Camkmt (Calmodulin-lysine N-methyltransferase), Rattus norvegicus

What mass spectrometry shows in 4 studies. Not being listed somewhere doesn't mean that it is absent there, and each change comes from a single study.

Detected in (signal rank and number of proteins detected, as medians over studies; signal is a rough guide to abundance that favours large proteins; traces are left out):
• lateral septum: #2600 of 3800 (1 study)
• frontal cortex: #4300 of 6700 (1 study)
• neurointermediate lobe of pituitary: #4600 of 7000 (1 study)
• INS-1E cells: #6800 of 10000 (1 study)

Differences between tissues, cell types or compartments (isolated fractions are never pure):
• cytoplasm vs total lysate [Rattus norvegicus INS-1E cells]: 2.2-fold higher (n=3)